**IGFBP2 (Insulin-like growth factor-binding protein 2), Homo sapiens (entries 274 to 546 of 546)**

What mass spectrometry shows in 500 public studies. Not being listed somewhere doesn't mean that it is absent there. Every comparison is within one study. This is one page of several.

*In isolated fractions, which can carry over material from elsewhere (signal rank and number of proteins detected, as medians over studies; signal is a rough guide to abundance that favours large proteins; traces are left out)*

  A549 cells, culture medium — #110 of 2300 (2 studies, 25 to 200)
  amniotic fluid, depleted of abundant proteins (Homo sapiens with Human cytomegalovirus) — #74 of 960 (1 study)
  stem cells from human exfoliated deciduous teeth, culture medium — #120 of 2100 (1 study)
  podocytes, integrin adhesion complexes — #51 of 320 (1 study)
  cerebrospinal fluid, bead-enriched fraction — #110 of 1500 (1 study)
  bone marrow mesenchymal stromal cells, culture medium — #130 of 1900 (1 study)
  blood vessel organoids, secretome — #68 of 510 (1 study)
  cerebrospinal fluid, depleted of abundant proteins — #120 of 1500 (2 studies, 100 to 140)
  amniotic epithelial cells, culture medium — #93 of 890 (1 study)
  H3255 cells, culture medium — #93 of 840 (1 study)
  H1975 cells, culture medium — #100 of 920 (2 studies, 68 to 140)
  nasal epithelial cells, mucus — #230 of 4000 (1 study)
  HEK293T cells, culture medium — #150 of 1600 (1 study)
  PANC-1 cells, culture medium — #150 of 1600 (3 studies, 45 to 160)
  HCT116 cells, extracellular vesicles — #170 of 1800 (1 study)
  cerebral organoids, extracellular vesicles — #150 of 1300 (1 study)
  urine, extracellular vesicles — #220 of 2800 (2 studies, 160 to 280)
  bone marrow mesenchymal stem cells, culture medium — #120 of 870 (1 study)
  COLO 205 cells, culture medium — #210 of 2200 (1 study)
  bronchial epithelial cells, mucus — #290 of 4000 (1 study)
  amniotic mesenchymal stem cells, culture medium — #150 of 970 (1 study)
  H522 cells, culture medium — #170 of 1300 (1 study)
  dental pulp stem cells, culture medium — #230 of 2300 (1 study)
  pancreatic cancer stem cells, culture medium — #180 of 1400 (1 study)
  H1650 cells, culture medium — #130 of 730 (1 study)
  aqueous humor, depleted of abundant proteins — #110 of 530 (1 study)
  blood plasma, depleted of abundant proteins — #210 of 1900 (6 studies, 84 to 570)
  HBEC34-KT cells, culture medium — #190 of 1400 (1 study)
  HCC4006 cells, culture medium — #150 of 850 (1 study)
  T98G cells, culture medium — #120 of 450 (1 study)
  pancreatic cancer cells, culture medium — #200 of 1300 (1 study)
  HUVEC, culture medium — #310 of 3100 (1 study)
  MDA-MB-468 cells, culture medium — #280 of 2400 (1 study)
  HT-29 cells, culture medium — #270 of 2200 (1 study)
  ascites, depleted of abundant proteins — #120 of 420 (1 study)
  keratinocytes, culture medium — #220 of 1400 (2 studies, 150 to 290)
  SK-N-BE(2)-C cells, plasma membrane — #430 of 4900 (1 study)
  lung cancer cell lines, culture medium — #400 of 4100 (1 study)
  NBL-S cells, plasma membrane — #480 of 4800 (1 study)
  H1703 cells, culture medium — #230 of 1100 (1 study)
  cerebrospinal fluid, extracellular vesicles — #260 of 1300 (1 study)
  hemodialysis filter membrane eluate, eluate — #240 of 1000 (1 study)
  OMM2.5 cells, extracellular vesicles — #310 of 1600 (1 study)
  aorta, heparin cation exchange peak — #330 of 1900 (1 study)
  blood serum, depleted of abundant proteins — #260 of 1100 (2 studies, 220 to 310)
  KM12L4a cells, culture medium — #430 of 2700 (1 study)
  SW480 cells, extracellular vesicles — #380 of 2000 (1 study)
  glioblastoma cells, culture medium — #410 of 2300 (2 studies, 370 to 440)
  glioma cells, extracellular vesicles — #270 of 980 (1 study)
  pancreatic stellate cells, culture medium — #390 of 2100 (1 study)
  THP-1 cells, culture medium — #430 of 2000 (1 study)
  pancreatic ductal adenocarcinoma cells, secretome — #570 of 3100 (1 study)
  LS1034 cells, culture medium — #790 of 5700 (1 study)
  LoVo cells, culture medium — #500 of 2100 (1 study)
  AsPC-1 cells, culture medium — #400 of 1300 (1 study)
  MIA PaCa-2 cells, culture medium — #560 of 2500 (1 study)
  iPSC-derived astrocytes, extracellular vesicles — #640 of 2700 (1 study)
  mesenchymal stromal cells, extracellular vesicles — #620 of 2200 (1 study)
  colorectal cancer cell lines, culture medium — #850 of 4100 (1 study)
  HNSCC cell lines, culture medium — #730 of 3000 (1 study)
  U937 cells, culture medium — #610 of 2100 (1 study)
  RKO cells, culture medium — #640 of 2200 (1 study)
  3D bone model, culture medium — #680 of 2300 (1 study)
  cancer-associated fibroblasts, culture medium — #930 of 4100 (1 study)
  SH-SY5Y cells, plasma membrane — #1000 of 4600 (1 study)
  neuroblastoma xenograft, plasma membrane — #1000 of 4300 (1 study)
  HEK293T cells, extracellular vesicles — #1100 of 4200 (1 study)
  pancreatic cancer cell lines, culture medium — #1200 of 4100 (1 study)

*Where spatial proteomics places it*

  nucleus (UniProt gives secreted) — NCI-H1568 cells, NCI-H1975 cells, NCI-H727 cells
  nucleosol (UniProt gives secreted) — HCC827 cells
  golgi apparatus (UniProt gives secreted) — HEK293 cells

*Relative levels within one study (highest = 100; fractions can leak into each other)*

  HCC1419 cells 100, MCF7 cells 46, T47D cells 35, MDA-MB-157 cells 34, down to SUM149PT cells 17
  MDA-MB-453 cells 100, SUM185PE cells 66, HCC1937 cells 61, HCC1599 cells 57, down to BT-549 cells 39
  Kupffer cells 100, liver sinusoidal endothelial cells 20, hepatic stellate cells 12, hepatocytes 3
  embryoid bodies 100, induced pluripotent stem cells 85, foreskin fibroblasts 28
  embryoid bodies 100, foreskin fibroblasts 52, embryonic stem cells 48
  NB4 cells 100, SKM-1 cells 60, HL-60 cells 49, ME-1 cells 42, down to PL-21 cells 2
  DND-41 cells 100, MOLT-16 cells 76, COG-LL-317 cells 70, BE-13 cells 62, down to NALM-6 cells 6
  COR-L24 cells 100, TT cells 43, KYSE-270 cells 16, SU.86.86 cells 10
  Jurkat cells 100, CAL-33 cells 73, HEK293T cells 15, SK-N-AS cells 3
  SNU-387 cells 100, SNU-182 cells 76, Huh7 cells 29, HepG2 cells 26, down to HuH-1 cells 5
  MCF7 cells 100, NCI-H2030 cells 65, Jurkat cells 47
  SNU-387 cells 100, SNU-182 cells 77, PH5CM-LTb1 cells 59, PH5CH-LTm cells 52, down to HuH-1 cells 5
  NCI-H1437 cells culture medium 100, NCI-H1975 cells culture medium 32, NCI-H23 cells culture medium 17
  fractions of neural stem cells: cytosol 100, whole 94, nucleus 44

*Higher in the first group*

  human 22Rv1 prostate cancer cells vs human RWPE-1 benign prostate epithelial cells | 22Rv1 prostate cancer cells vs benign RWPE-1 cells, both in MEM | quantified only in 22Rv1 (n=3)
  human A673 Ewing sarcoma cells with doxycycline-inducible EWSR1-FLI1 shRNA | doxycycline-induced EWSR1-FLI1 knockdown vs untreated | 4x (n=3)
  human ASC/TERT1 adipose-derived mesenchymal stem cells carrying an empty vector | osteogenic induction for 14 days vs growth medium (day 0), mock control cells | quantified only in mock day 14 (n=3)
  Top14 abundant-protein-depleted blood plasma from adult humans | COVID-19 pneumonia vs healthy donors | 3.9x (n=10)
  blood plasma of adult humans depleted of 14 abundant proteins | dilated cardiomyopathy vs healthy controls | 2.3x (n=25)
  non-depleted blood plasma of adults with obesity undergoing Roux-en-Y gastric bypass | 9 months after Roux-en-Y gastric bypass vs before surgery | 3.7x (n=25)
  extracellular vesicles isolated from human blood plasma | severe vs mild COVID-19 | 2.8x (n=8)
  low molecular weight protein fraction of human serum | gastric carcinoma after surgery vs healthy controls | 2.1x (n=13)
  serum of patients undergoing elective major surgery | first postoperative day vs before surgery | 1.6x (n=20)
  serum from human adults | ARDS vs healthy controls | 2.8x (n=5)
  human bone marrow-derived mesenchymal stromal cells expanded in culture | adipogenic differentiation (14 days) vs undifferentiated | 5.8x (n=5)
  human CHLA-10 Ewing sarcoma cells with doxycycline-inducible EWSR1-FLI1 shRNA | doxycycline-induced EWSR1-FLI1 knockdown vs untreated | 2.5x (n=3)
  extracellular vesicles isolated from the interstitium of human colon tissue | colon tumour vs non-tumour mucosa | 4.1x (n=10)
  goblet cells of human colon organoids grown in vitro vs stem cells of human colon organoids grown in vitro | goblet cells vs stem cells | 2.2x (n=3)
  newly synthesized secreted proteins in culture medium of patient-derived colon organoids | microsatellite stable colorectal cancer vs healthy colon | 9.3x (n=3)
  10-week cortical organoids differentiated from human induced pluripotent stem cells vs human induced pluripotent stem cells (UCLiOO017-A-1 line) | cortical organoids (IDMA medium) vs undifferentiated iPSCs | 3.3x (n=3)
  10-week cortical organoids differentiated from human induced pluripotent stem cells vs human induced pluripotent stem cells (UCLiOO017-A-1 line) | cortical organoids (BrainPhys medium) vs undifferentiated iPSCs | 1.8x (n=3)
  human Daoy medulloblastoma cells | LIN28B siRNA vs non-targeting control siRNA | 1.6x (n=3)
  embryoid bodies differentiated from human H9 embryonic stem cells vs human H9 embryonic stem cells | embryoid body differentiation vs undifferentiated stem cells | 1.3x (n=3)
  embryoid bodies differentiated from human HS980 embryonic stem cells vs human HS980 embryonic stem cells | embryoid body differentiation vs undifferentiated stem cells | 2x (n=3)
  human EW-22 Ewing sarcoma cells with doxycycline-inducible EWSR1-FLI1 shRNA | doxycycline-induced EWSR1-FLI1 knockdown vs untreated | 2.1x (n=3)
  human EW-7 Ewing sarcoma cells with doxycycline-inducible EWSR1-FLI1 shRNA | doxycycline-induced EWSR1-FLI1 knockdown vs untreated | 3.9x (n=3)
  conditioned medium of patient-derived human glioblastoma cell lines MGG4, MGG6 and MGG8 | differentiated glioma cells vs glioma stem-like cells | 6.4x (n=3)
  human Hap1 cells | chloroquine vs untreated | 1.9x (n=2)
  human HAP1 TAP2 knockout cells | IFNγ vs untreated, in TAP2 knockout cells | 1.6x (n=3)
  formalin-fixed paraffin-embedded endomyocardial biopsies from human heart | ATTR amyloidosis vs AL amyloidosis | 1.9x (n=28)
  human Huh7 hepatoma cells | 10 mM FAC vs untreated | 1.5x (n=4)
  human Huh7 hepatoma cells | 10 mM FAC with copper vs untreated | 1.5x (n=4)
  proliferative early-passage human IMR90 lung fibroblasts | serum starvation (0.01% FBS, 1 day) vs complete medium | 2x (n=3)
  day-12 induced neurons derived from human H9 embryonic stem cells | ATG12 knockout vs wild type | 1.5x (n=3)
  human H9 embryonic stem cell-derived induced neurons at day 20 of differentiation | ATG12 knockout vs wild type | 1.3x (n=4)
  human induced pluripotent stem cells 201B7 vs human dermal fibroblasts HDF1388 in culture | iPSC 201B7 vs parental dermal fibroblasts | quantified only in iPSC (n=3)
  decellularized extracellular matrix deposited by iPSC-derived cardiac fibroblasts | pro-fibrotic conditions (no bFGF, higher seeding density) vs control (bFGF) | 4.8x (n=3)
  human induced pluripotent stem cells differentiated into keratinocytes in culture | passage 0 vs day 17 of differentiation | 2x (n=5)
  iPSC-derived kidney organoids at day 20 of differentiation | hypoxia (1% O2, 48 h) vs normoxia at day 20 | 2.2x (n=4)
  culture medium of human kidney PDGFRβ+ mesenchymal cells | TGF-β1 (72 h) vs untreated | 2x (n=3)
  human LNCaP prostate cancer cells vs human RWPE-1 benign prostate epithelial cells | LNCaP prostate cancer cells vs benign RWPE-1 cells, both in MEM | quantified only in LNCaP (n=3)
  lung tissue of non-small cell lung cancer patients | lung tumor vs normal tumor-adjacent tissue | 3.2x (n=25)
  early-stage non-small cell lung cancer tumours | squamous cell carcinoma vs adenocarcinoma | 1.5x (n=32)
  early-stage non-small cell lung cancer tumours | large cell neuroendocrine carcinoma vs adenocarcinoma | 1.9x (n=10)
  human MCF7 breast cancer cells | long-term estrogen-deprived (LTED) vs parental, both serum-starved and unstimulated | 4.9x (n=3)
  human MCF7 breast cancer cells | long-term estrogen-deprived (LTED) cells in their own estrogen-free medium vs parental cells in normal medium | 4.3x (n=3)
  human MCF7 breast cancer cells | tamoxifen-resistant (TAMR) cells with 4-hydroxytamoxifen vs parental cells in normal medium | 1.8x (n=3)
  human MCF7 breast cancer cells | long-term estrogen deprivation vs parental regular medium | 3x (n=3)
  human MHH-ES-1 Ewing sarcoma cells with doxycycline-inducible EWSR1-FLI1 shRNA | doxycycline-induced EWSR1-FLI1 knockdown vs untreated | 6x (n=3)
  CD14+ monocytes purified from human peripheral blood and cultured 4 h in RPMI with 5% FCS | LPS (100 ng/ml, 4 h) vs unstimulated | 2.3x (n=5)
  nasal secretions of human adults | chronic rhinosinusitis with nasal polyps vs control | 3.2x (n=22)
  culture supernatant of human N/TERT keratinocytes grown on fibronectin | HPV8-E7 wild type vs empty vector | 2.6x (n=6)
  human high-grade serous ovarian cancer cells | MEK inhibitor (72 h) vs DMSO | 1.6x (n=3)
  human OVCAR3 ovarian cancer cells | wheldone (1 µM, 24 h) vs DMSO | 2x (n=3)
  human PANC-1 pancreatic cancer cells | RMC-7977 (168 h) vs DMSO | 2.1x (n=3)
  patient-derived glioblastoma cell lines grown as neurospheres | CHI3L1 overexpression vs empty vector | 1.6x (n=5)
  human SH-SY5Y neuroblastoma cells | retinoic acid (7 days) vs vehicle | 1.5x (n=3)
  human SH-SY5Y neuroblastoma cells | differentiated vs undifferentiated, wild type | 2.2x (n=3)
  human SH-SY5Y neuroblastoma cells | retinoic acid in 10% FBS for 6 days vs undifferentiated | 3.9x (n=3)
  human SH-SY5Y neuroblastoma cells | retinoic acid then retinoic acid plus TPA in 10% FBS for 6 days vs undifferentiated | 4.4x (n=3)
  human SH-SY5Y neuroblastoma cells | retinoic acid in 3% FBS for 6 days vs undifferentiated | 2.8x (n=3)
  human SH-SY5Y neuroblastoma cells | retinoic acid then retinoic acid plus TPA in 3% FBS for 6 days vs undifferentiated | 3.9x (n=3)
  human SK-N-BE2 neuroblastoma cells | VZV infection (30 h) vs uninfected | 1.5x (n=4)
  human pluripotent stem cells differentiating into cerebral organoids | 4 days vs 0 min of differentiation | 1.7x (n=4)
  human pluripotent stem cells differentiating into cerebral organoids | 8 days vs 0 min of differentiation | 1.9x (n=4)
  patient-derived SU-DIPGXIII diffuse midline glioma cells | FB23-2 (8 µM, 24 h) vs DMSO | 2.2x (n=3)
  human TC-32 Ewing sarcoma cells with doxycycline-inducible EWSR1-FLI1 shRNA | doxycycline-induced EWSR1-FLI1 knockdown vs untreated | 1.7x (n=3)
  human THP-1 cells | Semliki Forest virus infection vs mock | 1.8x (n=4)
  PMA-differentiated human THP-1 macrophages vs human THP-1 cells | PMA-differentiated M0 macrophages vs undifferentiated THP-1 monocytes | 2.4x (n=3)
  human TOV-112D ovarian cancer cells treated with transfection reagent | tRNALeu(TAA) transfection vs no tRNA, both with 100 nM camptothecin | 1.7x (n=3)
  human naive pluripotent stem cells differentiated in 2D culture toward trophectoderm | 2% DMSO vs N2B27 medium without DMSO | 3.5x
  urine of adult people | CKD stage 3 vs healthy controls | 2.2x (n=6)
  urine of adult people | CKD stage 5 vs healthy controls | 4.4x (n=6)
  urine of adult people | CKD stage 5 vs CKD stage 1 | 2.8x (n=9)
  human WaGa Merkel cell carcinoma cells | TA shRNA knockdown vs no knockdown, both with doxycycline for 9 days | 2x (n=3)
  human WaGa Merkel cell carcinoma cells | TA shRNA knockdown vs wild type (10 days) | 1.8x (n=3)

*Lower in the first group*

  human 22Rv1 prostate cancer cells | PeS-9 (4 µM, 48 h) vs DMSO vehicle | 3.5x (n=3)
  migrasomes purified from human 786-O renal carcinoma cells | ITM2B knockdown vs control | 1.8x (n=3)
  primary B cells isolated from human peripheral blood and cultured | EBV infection (2 days) vs uninfected | 1.6x (n=3)
  primary B cells isolated from human peripheral blood and cultured | EBV infection (4 days) vs uninfected | 4.6x (n=3)
  primary B cells isolated from human peripheral blood and cultured | EBV infection (7 days) vs uninfected | 5.2x (n=3)
  primary B cells isolated from human peripheral blood and cultured | EBV infection (14 days) vs uninfected | 4.5x (n=3)
  primary B cells isolated from human peripheral blood and cultured | EBV infection (28 days) vs uninfected | 5.4x (n=3)
  serum from human adults depleted of abundant proteins | 4 months after COVID-19 vs acute phase | 2.4x (n=16)
  serum from infants in a mother-infant cohort | 12 months of age vs 3 months of age | 2.1x (n=22)
  primary human brain microvascular endothelial cells | paraquat (100 µM, 24 h) vs untreated | 17x (n=3)
  brain organoids derived from human induced pluripotent stem cells | prototypic OROV BeAn infection vs mock | quantified only in Mock (n=3)
  primary normal human bronchial epithelial cells (NHBE) grown in culture | SARS-CoV infection vs mock, both vehicle-treated | 1.6x (n=6)
  human Calu-3 cells | SARS-CoV-2 infection (24 h) vs mock | 2.2x (n=3)
  cerebrospinal fluid from human donors | 1% blood spike-in vs no blood | 8.3x (n=4)
  human CHLA-25 Ewing sarcoma cells with doxycycline-inducible EWSR1-ERG shRNA | doxycycline-induced EWSR1-ERG knockdown vs untreated | 1.9x (n=3)
  colon mucosa from surgical resections of humans | inflamed Crohn's disease vs non-IBD control | 2.6x (n=8)
  colorectal carcinoma tissue vs colorectal adenoma tissue | colorectal cancer vs adenoma | 3.2x (n=30)
  colorectal adenocarcinoma tissue of colorectal cancer patients vs colonic mucosa of colorectal cancer patients | colorectal adenocarcinoma vs matched benign colonic mucosa | 2.4x (n=15)
  human neural stem cells differentiated in culture for 14 days vs human neural stem cells in culture | 14 days of differentiation (PBS) vs undifferentiated | 3.5x (n=3)
  human neocortex-derived neuroepithelial stem cell cultures | 30 days of differentiation vs undifferentiated stem cells | 3.9x (n=3)
  human neocortex-derived neuroepithelial stem cell cultures | 60 days of differentiation vs undifferentiated stem cells | 3.9x (n=3)
  human neocortex-derived neuroepithelial stem cell cultures | 90 days of differentiation vs undifferentiated stem cells | 4.5x (n=3)
  human neocortex-derived neuroepithelial stem cell cultures | 120 days of differentiation vs undifferentiated stem cells | 3.1x (n=2)
  microdissected parenchymal regions of pancreas from pancreatic ductal adenocarcinoma patients | neoplastic parenchyma vs histologically healthy acinar parenchyma | 11x (n=9)
  human gingival fibroblasts cultured in vitro | HSV-1 infection 36 h vs 0 h | 1.8x (n=3)
  human gingival fibroblasts cultured in vitro | HSV-1 infection 48 h vs 0 h | 1.6x (n=3)
  culture medium of human HaCaT keratinocytes | V8 protease (24 h) vs vehicle control | quantified only in vehicle control (n=5)
  human HCC827 lung adenocarcinoma cells | gefitinib-resistant HCC827/GR vs parental HCC827 | quantified only in HCC827 parental (n=3)
  human HCT116 cells with auxin-inducible degron-tagged UPF1 | auxin-induced UPF1 depletion (12 h) vs DMSO | 1.7x (n=3)
  human HCT116 cells with auxin-inducible degron-tagged UPF1 | auxin-induced UPF1 depletion (15 h) vs DMSO | 1.8x (n=5)
  human HCT116 cells with auxin-inducible degron-tagged UPF1 | auxin-induced UPF1 depletion (18 h) vs DMSO | 2.1x (n=5)
  human HCT116 cells with auxin-inducible degron-tagged UPF1 | auxin-induced UPF1 depletion (24 h) vs DMSO | 2.8x (n=4)
  human FreeStyle 293-F (HEK293) suspension cells | AAV5 triple transfection (72 h) vs mock transfection | 3.5x (n=3)
  human HEK293 wild-type cells | hypoxia (1% O2, 1 week) vs normoxia (21% O2) | 2.1x (n=3)
  human HEK293T cells | MG132 vs DMSO in complete medium | 2.4x (n=4)
  human HEK293T cells | MLN4924 vs DMSO in complete medium | 3x (n=4)
  human HEK293T cells | MG132 vs DMSO in cysteine-free medium | 2x (n=4)
  human HEK293T cells | MLN4924 vs DMSO in cysteine-free medium | 2.1x (n=4)
  culture medium of differentiated human HepaRG cells | 5 µM tebufenpyrad (24 h) vs DMSO solvent control | 6x (n=3)
  culture medium of differentiated human HepaRG cells | 10 µM tebufenpyrad (24 h) vs DMSO solvent control | 21x (n=3)
  culture medium of differentiated human HepaRG cells | 10 µM tebufenpyrad vs DMSO solvent control, 4 h | 3.6x (n=3)
  culture medium of differentiated human HepaRG cells | 10 µM tebufenpyrad vs DMSO solvent control, 8 h | 3.3x (n=3)
  culture medium of differentiated human HepaRG cells | 10 µM tebufenpyrad vs DMSO solvent control, 24 h | 8x (n=3)
  human HL-60 acute myeloid leukemia cells | venetoclax-azacitidine resistant subline vs parental | 1.7x (n=4)
  secretome (conditioned medium) of human Huh-7 cells | 5 uM alpha-amanitin (24 h) vs DMSO control | 2.2x (n=2)
  induced hepatocytes differentiated from human iPSCs in culture vs human induced pluripotent stem cells | induced hepatocytes vs iPSCs, both control | 3.4x (n=5)
  human hiPSC-derived Ngn2-induced neurons vs human hiPSCs | Ngn2-induced neurons (18 days) vs hiPSCs | 5.7x (n=2)
  H9 human embryonic stem cells differentiating into induced neurons by NGN2 induction | day 1 vs day 0 of neuronal differentiation | 1.9x (n=2)
  H9 human embryonic stem cells differentiating into induced neurons by NGN2 induction | day 2 vs day 0 of neuronal differentiation | 2.7x (n=2)
  H9 human embryonic stem cells differentiating into induced neurons by NGN2 induction | day 4 vs day 0 of neuronal differentiation | 1.4x (n=2)
  H9 human embryonic stem cells differentiating into induced neurons by NGN2 induction | day 6 vs day 0 of neuronal differentiation | 1.5x (n=2)
  H9 human embryonic stem cells differentiating into induced neurons by NGN2 induction | day 12 vs day 0 of neuronal differentiation | 1.4x (n=2)
  human iPSC-derived NGN2-induced glial-free excitatory neurons (igNeurons) differentiated from iPSCs | day 40 neurons vs undifferentiated iPSCs | 3x (n=3)
  human iPSC-derived cells carrying doxycycline-inducible NGN2, cultured feeder-free | day 7 of neuronal induction vs undifferentiated iPSCs | 11x (n=3)
  human iPSC-derived cells carrying doxycycline-inducible NGN2, cultured feeder-free | day 14 of neuronal induction vs undifferentiated iPSCs | 6.8x (n=3)
  small extracellular vesicles from the supernatant of human iPSC-derived astrocytes | TNFα and IL-1β stimulation (14 days) vs unstimulated | 5x (n=5)
  human KOLF2.1J iPSCs differentiated into neurons in culture | day 3 of neuronal differentiation vs undifferentiated iPSCs | 1.9x (n=5)
  human KOLF2.1J iPSCs differentiated into neurons in culture | day 7 of neuronal differentiation vs undifferentiated iPSCs | 4.9x (n=5)
  human KOLF2.1J iPSCs differentiated into neurons in culture | day 10 of neuronal differentiation vs undifferentiated iPSCs | 5.4x (n=5)
  human KOLF2.1J iPSCs differentiated into neurons in culture | day 14 of neuronal differentiation vs undifferentiated iPSCs | 14x (n=5); this study has 2 more such comparisons
  human Ff-I01 iPSCs differentiated into hepatocyte-like cells in 2D culture | day 9 of differentiation vs day 0 iPSCs | 2x (n=3)
  human Ff-I01 iPSCs differentiated into hepatocyte-like cells in 2D culture | day 17 of differentiation vs day 0 iPSCs | 10x (n=2)
  human Ff-I01 iPSCs differentiated into hepatocyte-like cells in 2D culture | day 21 of differentiation vs day 0 iPSCs | 9.3x (n=3)
  human jejunal enteroids derived from adult stem cells | apical-out suspension culture vs Matrigel culture, both in differentiation medium for 6 days | 21x (n=4)
  human KASUMI-10 acute lymphoblastic leukemia cells | triciribine (24 h) vs DMSO (24 h) | 1.4x (n=4)
  human LNCaP cells grown in charcoal-stripped serum medium | 10 nM R1881 vs ethanol vehicle | 2.5x (n=3)
  human LNCaP cells | compound T (48 h) vs DMSO | 2.3x (n=3)
  monocyte-derived myeloid cells from healthy human blood donors vs monocytes from healthy human blood donors | M1 macrophages vs monocytes | 28x (n=3)
  monocyte-derived myeloid cells from healthy human blood donors vs monocytes from healthy human blood donors | M2 macrophages vs monocytes | 13x (n=3)
  serum-free culture medium of human MDA-MB-231 breast cancer cells | palbociclib (7 days) vs DMSO | 1.5x (n=3)
  human MO3.13 oligodendroglial cell line | PMA vs untreated | 1.6x (n=3)
  primary human nasal epithelial cells differentiated at air-liquid interface | SARS-CoV-2 infection (72 h) vs mock infection | 2.7x (n=6)
  human NB1 neuroblastoma cells | ALKAL2 with lorlatinib vs ALKAL2 alone, 24 h | 1.7x (n=2)
  3D neural stem cell spheroids derived from human SBAD2 iPSCs by neural induction vs human SBAD2 induced pluripotent stem cells | day 21 neural stem cells vs day 0 iPSCs | quantified only in hiPSC D0 (n=5)
  formalin-fixed paraffin-embedded pancreas tissue from people | pancreatoblastoma vs normal | 5.1x (n=9)
  formalin-fixed paraffin-embedded pancreas tissue from people | pancreatic ductal adenocarcinoma vs normal | quantified only in normal (n=9)
  pancreatic cells differentiated in vitro from human embryonic stem cell line HUES8 | day 59 duct-like organoids vs day 13 pancreatic progenitors | 1.8x (n=3)
  primary human hepatocytes in culture | diclofenac (6 h) vs untreated | 1.7x (n=3)
  human ReNcell neural stem cells differentiated into neurons | day 3 vs day 0 of neuronal induction, 2D culture | 1.5x (n=2)
  human ReNcell neural stem cells differentiated into neurons | day 8 vs day 0 of neuronal induction, 2D culture | 1.5x (n=2)
  human ReNcell neural stem cells differentiated into neurons | day 3 vs day 0 of neuronal induction, 3D culture | 3x (n=2)
  human ReNcell neural stem cells differentiated into neurons | day 8 vs day 0 of neuronal induction, 3D culture | 2.4x (n=2)
  human ReNcell neural stem cells differentiated into neurons | day 18 vs day 0 of neuronal induction, 3D culture | 2.6x (n=2)
  human SH-SY5Y neuroblastoma cells | differentiation for 10 days vs undifferentiated, wild type | 1.8x (n=3)
  human SW620 colorectal adenocarcinoma cells vs human SW480 colorectal adenocarcinoma cells | SW620 vs SW480 cells | 1.8x (n=3)
  intact dorsal forebrain-enriched telencephalic organoids grown from human H9 embryonic stem cells | day 60 vs day 40 | 1.3x (n=3)
  culture supernatant of human THP-1 cells | TNF plus cycloheximide (4 h) vs before treatment | 2.2x (n=4)
  culture supernatant of human THP-1 cells | TNF plus cycloheximide (24 h) vs before treatment | 6.5x (n=4)
  human U251 glioblastoma cells under continuous temozolomide treatment | temozolomide for 3 days vs untreated | 2x (n=5)
  human U251 glioblastoma cells under continuous temozolomide treatment | temozolomide for 6 days vs untreated | 5.5x (n=5)
  human U251 glioblastoma cells under continuous temozolomide treatment | temozolomide for 10 days vs untreated | 2.2x (n=5)
  human U251 glioblastoma cells under continuous temozolomide treatment | temozolomide for 13 days vs untreated | 1.6x (n=5)
  culture supernatant of human U937 cells | IDN-6556 added to TNF plus Smac mimetic (3 h) | 2.1x (n=4)
  culture supernatant of human U937 cells | TNF plus Smac mimetic plus IDN-6556 (7 h) vs untreated | 20x (n=4)
  culture supernatant of human U937 cells | IDN-6556 added to TNF plus Smac mimetic (7 h) | 15x (n=4)
  human U937 promonocytic cells | prostratin vs untreated | 2x (n=3)
  human U937 promonocytic cells | DON vs untreated | 2.2x (n=3)
  human U937 promonocytic cells | DON plus prostratin vs untreated | 2.1x (n=3)
  human VCaP prostate cancer cells after 2 days in hormone-deprived medium | 1 nM R1881 for 14 h vs DMSO | 3.5x (n=3)
  human VCaP prostate cancer cells after 2 days in hormone-deprived medium | 1 nM R1881 for 28 h vs DMSO | 3.2x (n=3)

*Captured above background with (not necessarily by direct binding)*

  newly synthesized proteins enriched by click chemistry from culture medium of human A375 melanoma cells | AHA-labeled newly synthesized protein enrichment vs methionine-only negative control, both untreated | quantified only in AHA control (n=4)
  lysosome immunoprecipitates (LysoIP, HA-tagged) from patient-derived glioblastoma stem-like cells vs FLAG-tag control immunoprecipitates from patient-derived glioblastoma stem-like cells | HA lysosome IP vs FLAG control IP, both DMSO-treated | 2.7x (n=4)
  lysosome immunoprecipitates (LysoIP, HA-tagged) from patient-derived glioblastoma stem-like cells vs FLAG-tag control immunoprecipitates from patient-derived glioblastoma stem-like cells | HA lysosome IP vs FLAG control IP, both mepazine-treated | 3.4x (n=4)
  click-chemistry biotin pull-downs of newly synthesized secreted proteins from human HCT116 cells | HPG-labelled pull-down vs methionine control pull-down, untreated, in 1% FBS | quantified only in HPG 1% FBS (n=2)
  streptavidin pull-downs of newly synthesized extracellular matrix proteins from human NCI-H358 lung carcinoma cell tumoroids | Ac4GalNAz-labelled pull-down vs vehicle (DMSO) pull-down | quantified only in tumoroid Ac4GalNAz (n=4)

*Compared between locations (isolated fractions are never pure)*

  guanidine-HCl extracts of thoracic aortic aneurysm tissue from patients | heparin cation exchange peak vs protein extract | 4x higher (n=4)
  Homo sapiens blood plasma | extracellular vesicles vs neat plasma | 2.4x higher (n=2, technical repeats)
  Homo sapiens cerebrospinal fluid | extracellular vesicles vs input CSF | 6.1x lower (n=2, technical repeats)
  Homo sapiens | fibroblasts vs iPSCs | 3x lower (n=3)
  Homo sapiens | HepG2 cells vs PH5CH hepatocytes | 3.5x higher (n=3)
  Homo sapiens | hiPS cells vs HEK293 cells, both carrying inducible KRAB-dCas9 | 9.7x higher (n=3)
  Homo sapiens | KURAMOCHI vs CAOV3 cells | 1.7x higher (n=6)
  human neural stem cells | nucleus vs whole cell input | 2x lower (n=4)
  human neural stem cells | nucleus vs cytosol | 2.2x lower (n=4)
  Homo sapiens | hSYN1::dTomato+ neurons vs SOX2::EGFP+ progenitors at day 40 | 1.5x lower (n=3)
  Homo sapiens | PC3 vs 22RV1 cells, both vehicle controls in full medium | 4.2x lower (n=2)